## Drosophila melanogaster P-type Cu(+) transporter (ATP7)

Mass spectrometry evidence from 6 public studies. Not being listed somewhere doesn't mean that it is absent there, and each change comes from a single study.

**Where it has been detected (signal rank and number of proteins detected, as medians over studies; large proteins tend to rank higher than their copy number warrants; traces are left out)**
- testis  no. 3300 of 5700 (1 study)
- larva  no. 3200 of 5000 (1 study)
- prepupa  no. 3800 of 6900 (1 study)
- head  no. 4000 of 5800 (2 studies, 3700 to 4200)

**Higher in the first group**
- fat body of third instar Drosophila melanogaster larvae; POLγ exonuclease-deficient mtDNA mutator vs tamas wild-type control: 1.8-fold (n=4)

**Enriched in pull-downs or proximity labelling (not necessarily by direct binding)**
- NeutrAvidin pull-downs of biotinylated proteins from fat body of non-ablated Drosophila melanogaster larvae, sampled at the 0 h time point; cytosolic V5-TurboID vs lacZ without TurboID: quantified only in cytosolic V5-TurboID (n=3)